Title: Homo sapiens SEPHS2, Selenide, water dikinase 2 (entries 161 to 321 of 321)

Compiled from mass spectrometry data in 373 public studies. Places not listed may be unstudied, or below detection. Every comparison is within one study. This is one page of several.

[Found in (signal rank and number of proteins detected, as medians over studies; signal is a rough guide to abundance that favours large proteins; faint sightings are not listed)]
- double-positive cells	no. 3700 of 5800 (1 study)
- peripheral blood leukemia cells	no. 3600 of 5600 (3 studies, 3500 to 3700)
- A549-ACE2 cells (Homo sapiens with Severe acute respiratory syndrome coronavirus 2)	no. 3500 of 5200 (1 study)
- vertebra	no. 3700 of 5700 (1 study)
- kidney endothelial cells	no. 4500 of 8500 (1 study)
- HUVEC	no. 4500 of 8500 (3 studies, 3500 to 5200)
- leukemic stem/progenitor cells	no. 4300 of 7800 (1 study)
- SW480 cells	no. 4100 of 6900 (5 studies, 3700 to 5300)
- aortic endothelial cells	no. 4600 of 8600 (1 study)
- interventricular septum	no. 3700 of 5400 (1 study)
- Huh7 cells (Homo sapiens with MERS coronavirus)	no. 4100 of 6900 (1 study)
- microglia	no. 4200 of 7200 (1 study)
- anterior lens capsule	no. 3700 of 5500 (1 study)
- KG-1a cells	no. 3900 of 6000 (1 study)
- SD-1 cells	no. 3800 of 5700 (1 study)
- JeKo-1 cells	no. 3700 of 5500 (1 study)
- THP-1 macrophages (Homo sapiens with Vaccinia virus)	no. 4300 of 7200 (1 study)
- T47D cells	no. 3800 of 5600 (3 studies, 3100 to 4600)
- MelJuSo cells	no. 4100 of 6700 (1 study)
- KG-1 cells	no. 4000 of 6000 (1 study)
- SK-MEL-2 cells	no. 4600 of 8000 (1 study)
- brain endothelial cells	no. 4700 of 8500 (1 study)
- U2OS cells	no. 4600 of 8000 (5 studies, 4400 to 5600)
- PSN1 cells	no. 4900 of 8900 (1 study)
- embryonic stem cells	no. 4900 of 9000 (3 studies, 3300 to 6000)
- jejunal enteroids	no. 4200 of 6700 (1 study)
- peripheral blood AML blasts	no. 3800 of 5500 (1 study)
- Ewing sarcoma cells	no. 4400 of 7300 (1 study)
- cortical organoids	no. 4100 of 6100 (1 study)
- lung adenocarcinoma cells	no. 4400 of 7100 (2 studies, 3800 to 5100)
- neural progenitor cells	no. 4000 of 5700 (1 study)
- articular chondrocytes	no. 4400 of 7200 (1 study)
- mobilized peripheral blood CD34+ cells	no. 4800 of 8300 (1 study)
- pancreatic cancer cells	no. 4400 of 7000 (2 studies, 3800 to 5000)
- A549 cells	no. 4700 of 8100 (6 studies, 3600 to 5500)
- HEK293 Flp-In cells	no. 4800 of 8400 (1 study)
- Flp-In 293 cells	no. 4600 of 7700 (1 study)
- induced pluripotent stem cells	no. 4700 of 7900 (7 studies, 4200 to 5500)
- enteroids	no. 4200 of 6300 (1 study)
- MDA-MB-468 cells	no. 5500 of 11000 (1 study)
- OCI-Ly1 cells	no. 4700 of 7900 (1 study)
- SH-SY5Y cells	no. 5100 of 9000 (4 studies, 3400 to 5900)
- A549 cells (Homo sapiens with Influenza A virus)	no. 5000 of 8800 (2 studies, 5000 to 5100)
- HMy2.C1R cells	no. 4700 of 7700 (1 study)
- CD34+ hematopoietic stem/progenitor cells	no. 4500 of 7000 (1 study)
- KM12 cells	no. 4400 of 6700 (1 study)
- KYSE-270 cells	no. 4900 of 8300 (1 study)
- breast	no. 4600 of 7300 (1 study)
- HCT116 cells	no. 4700 of 7400 (5 studies, 4000 to 6400)
- WM239A cells	no. 4600 of 7200 (1 study)
- iPSC-derived retinal pigment epithelium	no. 4700 of 7600 (1 study)
- A431 cells	no. 4900 of 8000 (2 studies, 4700 to 5100)
- skin fibroblasts	no. 4700 of 7300 (2 studies, 3800 to 5600)
- mesenchymal stem cells	no. 4800 of 7500 (1 study)
- DAOY cells	no. 4700 of 7000 (1 study)
- endothelial colony forming cells	no. 5100 of 8300 (1 study)
- MCF10A cells	no. 4800 of 7400 (3 studies, 4600 to 4900)
- EBC-1 cells	no. 4700 of 7100 (1 study)
- LPS141 cells	no. 5200 of 8200 (1 study)
- OECM-1 cells	no. 4700 of 6700 (1 study)
- prefrontal cortex	no. 5300 of 8500 (1 study)
- cancer cell lines	no. 4900 of 7300 (1 study)
- NCI-H1975 cells	no. 5100 of 7900 (1 study)
- JJN-3 cells	no. 5400 of 8400 (1 study)
- HT-1080 cells	no. 5500 of 8900 (1 study)
- T-ALL cells	no. 5100 of 7500 (1 study)
- SW1463 cells	no. 5500 of 8600 (1 study)
- placenta barrier model	no. 5000 of 7200 (1 study)
- gastric cancer cell lines	no. 5100 of 7500 (1 study)
- medulloblastoma	no. 5400 of 8200 (1 study)
- medulloblastoma tumor	no. 5400 of 8300 (1 study)
- BE(2)-C cells	no. 5200 of 7400 (1 study)
- T-REx-293 cells	no. 5700 of 8900 (1 study)
- ARPE-19 cells	no. 5500 of 8300 (1 study)
- MD55A3 cells	no. 5300 of 7700 (1 study)
- lentoid bodies	no. 5700 of 8700 (1 study)
- COR-L24 cells	no. 5600 of 8500 (1 study)
- foreskin fibroblasts	no. 5900 of 9000 (1 study)
- SK-MEL-147 cells	no. 5500 of 8000 (1 study)
- NCI-H660 cells	no. 6300 of 9500 (1 study)
- kidney tubular epithelial cells	no. 6300 of 9200 (1 study)

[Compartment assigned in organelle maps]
- cytosol	NCI-H2009 cells, HEK293 cells, SGBS adipocytes, SGBS preadipocytes, iNeurons

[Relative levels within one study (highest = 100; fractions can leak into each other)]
- haematopoietic and lymphoid cancer cell lines 100, breast cancer cell lines 74, stomach cancer cell lines 72, autonomic ganglia cancer cell lines 61, down to thyroid cancer cells 28
- MCF7 cells 100, HCC70 cells 75, SK-BR-3 cells 72, LCC2 cells 70, down to BT-549 cells 53
- MCF7 cells 100, HCC1419 cells 88, T47D cells 70, HCC38 cells 65, down to CAL-51 cells 45
- hepatocytes 100, Kupffer cells 12, liver sinusoidal endothelial cells 2, hepatic stellate cells 1
- SET-2 cells 100, UT-7 cells 89, MM1 cells 82, MM6 cells 76, down to RS4;11 cells 15
- PLC/PRF/5 cells 100, HepG2 cells 58, Hep3B cells 55, HuH-1 cells 38, down to HuH-6 cells 5
- MCF7 cells 100, K562 cells 83, NCI-H2030 cells 73, SK-MEL-2 cells 55, down to BLM cells 24
- HepG2 cells 100, RKO cells 42, LNCaP cells 39, HEK293 cells 33, down to GAMG cells 2
- PLC/PRF/5 cells 100, HepG2 cells 58, Hep3B cells 55, HuH-1 cells 38, down to PH5CM-LTb1 cells 1
- NOMO-1 cells 100, MOLM-16 cells 85, K562 cells 41

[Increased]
- conversion into adipocyte-like cells vs non-converted fibroblasts — normal human dermal fibroblasts cultured in vitro — 2.2× (n=6)
- DAP5 shRNA knockdown vs non-targeting shRNA — human H9 embryonic stem cells grown on Matrigel after passage on mouse feeder fibroblasts — 3.5× (n=4)
- AAV5 triple transfection (72 h) vs mock transfection — human FreeStyle 293-F (HEK293) suspension cells — 2× (n=3)
- hypoxia (1% O2, 1 week) vs normoxia (21% O2) — human HEK293 wild-type cells — 2× (n=3)
- 14 days on 2D polystyrene vs day 0 — CD34-positive hematopoietic stem cells from mobilized peripheral blood of healthy donors, expanded in vitro — 1.9× (n=4)
- sodium butyrate (0.5 mM, 5 days) vs undifferentiated — human HL-60 clone 15 cells — 2.1× (n=4)
- sodium butyrate plus IL-5 (5 days) vs undifferentiated — human HL-60 clone 15 cells — 2.1× (n=4)
- PHD2 and GSTP1 double knockout vs control — human HT29 colorectal cancer cells — 2.8× (n=3)
- Zika virus infection vs mock, in empty-vector control cells — human Huh7.5 hepatoma cells transduced with lentivirus — 2.5× (n=4)
- Inflachromene (5 days) vs untreated — proliferative early-passage human IMR90 lung fibroblasts — 1.6× (n=3)
- iPSC-derived endothelial cells (day 21) vs undifferentiated iPSCs — human iPSC-derived endothelial cells vs human induced pluripotent stem cells — 1.8× (n=3)
- day 4 of differentiation vs day 0 iPSCs — human Ff-I01 iPSCs differentiated into hepatocyte-like cells in 2D culture — 1.8× (n=2)
- day 7 of differentiation vs day 0 iPSCs — human Ff-I01 iPSCs differentiated into hepatocyte-like cells in 2D culture — 1.7× (n=3)
- day 9 of differentiation vs day 0 iPSCs — human Ff-I01 iPSCs differentiated into hepatocyte-like cells in 2D culture — 1.8× (n=3)
- day 11 of differentiation vs day 0 iPSCs — human Ff-I01 iPSCs differentiated into hepatocyte-like cells in 2D culture — 1.4× (n=3)
- day 21 of differentiation vs day 0 iPSCs — human Ff-I01 iPSCs differentiated into hepatocyte-like cells in 2D culture — 2.1× (n=3)
- apical-out suspension culture vs Matrigel culture, both in differentiation medium for 6 days — human jejunal enteroids derived from adult stem cells — 4.8× (n=4)
- CTL019 CAR-T cells (3 days) vs no CAR-T cells, non-targeting control — human JeKo-1 mantle cell lymphoma cells with CRISPR activation — 1.6× (n=3)
- chronic BRAF-inhibitor resistant vs parental, both DMSO-treated — human K029A melanoma cells — 1.9× (n=3)
- hepatocellular carcinoma vs intrahepatic cholangiocarcinoma on normal liver — fresh-frozen tumour tissue from patients with liver or bile duct cancers — 2.2× (n=6)
- compound T (48 h) vs DMSO — human LNCaP cells — 2.7× (n=3)
- Zika virus Pf13 (48 h) vs mock-infected — human primary myoblasts from quadriceps muscle — quantified only in Pf13 48 h (n=3)
- doxycycline-induced CDS2 knockout vs DMSO vehicle — human OMM2.5 uveal melanoma cells expressing Cas9 with a doxycycline-inducible CDS2 sgRNA — 1.3× (n=3)
- day 59 duct-like organoids vs day 13 pancreatic progenitors — pancreatic cells differentiated in vitro from human embryonic stem cell line HUES8 — 5.4× (n=3)
- β-boswellic acid (50 µM, 48 h) vs untreated — human PC-3 prostate cancer cells — 1.6× (n=3)
- day 18 vs day 0 of neuronal induction, 2D culture — human ReNcell neural stem cells differentiated into neurons — 1.4× (n=2)
- 10 µM TBBPA vs DMSO (8 days) — in vitro differentiated human SGBS adipocytes — 1.7× (n=4)
- temozolomide for 6 days vs untreated — human U251 glioblastoma cells under continuous temozolomide treatment — 2.4× (n=5)
- reconditioning with whole blood vs decellularized — tissue-engineered human veins — 2.6× (n=15)
- TA shRNA knockdown vs no knockdown, both with doxycycline for 9 days — human WaGa Merkel cell carcinoma cells — 1.6× (n=3)
- TA shRNA knockdown vs wild type (10 days) — human WaGa Merkel cell carcinoma cells — 1.6× (n=3)

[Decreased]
- EBV infection (4 days) vs uninfected — primary B cells isolated from human peripheral blood and cultured — 1.8× (n=3)
- EBV infection (7 days) vs uninfected — primary B cells isolated from human peripheral blood and cultured — 2.2× (n=3)
- EBV infection (14 days) vs uninfected — primary B cells isolated from human peripheral blood and cultured — 2.4× (n=3)
- EBV infection (28 days) vs uninfected — primary B cells isolated from human peripheral blood and cultured — 2.5× (n=3)
- chronic heat stress 39 °C for 4 days vs 37 °C, wild type — human HEK293T cells — 1.6× (n=3)
- PSTK knockout vs wild type, both treated with BSO — human HT-1080 cells — quantified only in wild type + BSO (n=5)
- day 8 vs day 0 of neuronal differentiation — H9 human embryonic stem cells differentiating into induced neurons by NGN2 induction — 1.4× (n=2)
- day 10 vs day 0 of neuronal differentiation — H9 human embryonic stem cells differentiating into induced neurons by NGN2 induction — 1.3× (n=2)
- ATG12 knockout vs wild type — day-12 induced neurons derived from human H9 embryonic stem cells — 1.4× (n=3)
- lesional psoriasis skin vs healthy control skin — laser-microdissected inner epidermis (excluding stratum corneum) of human skin biopsies — 1.5× (n=8)
- HSV-1 (MOI 0.1, 5 days) vs mock infection — human iPSC-derived (KOLF2.1J) neurons differentiated for 21 days — 1.6× (n=3)
- HSV-1 (MOI 1, 5 days) vs mock infection — human iPSC-derived (KOLF2.1J) neurons differentiated for 21 days — 1.7× (n=3)
- hepatocellular carcinoma tumor vs adjacent non-tumor tissue — liver tissue from patients with hepatocellular carcinoma — 2.3× (n=124)
- hepatocellular carcinoma tumor vs matched adjacent non-tumor tissue — liver tissue of hepatocellular carcinoma patients — 2.3× (n=8)
- lymphocyte-rich hepatocellular carcinoma vs adjacent normal tissue — formalin-fixed paraffin-embedded liver tissue from patients with hepatocellular carcinoma — 2.3× (n=13)
- hepatocellular carcinoma tumor vs adjacent non-tumorous liver — immune cell-depleted cell pellets (tumor, hepatocyte and stromal cells) from liver tissue of patients with hepatocellular carcinoma — 1.5× (n=29)
- severe alcohol-related hepatitis vs healthy liver — RIPA-insoluble protein fraction of human liver tissue — 1.7× (n=11)
- radioresistant vs parental (radiosensitive) — human MDA-MB-231 triple-negative breast cancer cells — 1.8× (n=3)
- acinar cell carcinoma vs normal — formalin-fixed paraffin-embedded pancreas tissue from people — 1.9× (n=9)
- PC3 prostate cancer cells vs benign RWPE-1 cells, both in MEM — human PC3 prostate cancer cells vs human RWPE-1 benign prostate epithelial cells — 2.1× (n=3)
- signet ring carcinoma cells vs non-cancerous epithelial cells — laser-microdissected cells from formalin-fixed prostate tissue of a patient with signet ring cell carcinoma — 1.6× (n=3)
- Semliki Forest virus infection vs mock — human THP-1 cells — 1.7× (n=4)
- TBXT-inhibiting DARPin D4 vs control DARPin E3_5, both with non-targeting sgRNA — human UM-Chor1 chordoma cells expressing Cas9 — 1.5× (n=3)

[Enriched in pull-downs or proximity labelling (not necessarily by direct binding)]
- with hydroxylamine vs without hydroxylamine — acyl-biotin exchange pull-downs from human HEK293T cells — 4.5× (n=2)

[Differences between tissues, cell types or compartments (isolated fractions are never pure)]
- nucleus vs cytosol, resting cells — Homo sapiens CD4+ T cells — 1.9× lower (n=3)
- membrane/organelle fraction vs cytosol, resting cells — Homo sapiens CD4+ T cells — 1.7× lower (n=3)
- hepatic stellate cells vs hepatocytes — Homo sapiens — 77× lower (n=3)
- HepG2 cells vs PH5CH hepatocytes — Homo sapiens — 9.5× higher (n=3)
- HUVECs vs iPSCs — Homo sapiens — 2× higher (n=3)
- liver sinusoidal endothelial cells vs hepatocytes — Homo sapiens — 55× lower (n=3)
- hSYN1::dTomato+ neurons vs SOX2::EGFP+ progenitors at day 90 — Homo sapiens — 1.5× higher (n=3)
- hSYN1::dTomato+ neurons vs SOX2::EGFP+ progenitors at day 120 — Homo sapiens — 1.5× higher (n=3)
- islets vs exocrine tissue, non-pregnant — Homo sapiens — 1.9× lower (n=6)

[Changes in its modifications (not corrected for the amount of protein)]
- K391 acetylation (Q99611): HDAC3 knockout with catalytically inactive HDAC3 vs wild type — human HAP1 cells — 1.5× higher (n=3)
- S109 phosphorylation (Q99611): 10% serum (10 min) vs untreated — human BT-474 cells — 27× higher (n=4)
- S33 phosphorylation (Q99611): 10% serum (10 min) vs untreated — human cardiac myocytes (HCM) in culture — 1.9× higher (n=4)
- S33 phosphorylation (Q99611): 10% serum (10 min) vs untreated — human MIA PaCa-2 cells — 19× higher (n=4)
- T111 phosphorylation (Q99611): 10% serum (10 min) vs untreated — human MIA PaCa-2 cells — 11× lower (n=4)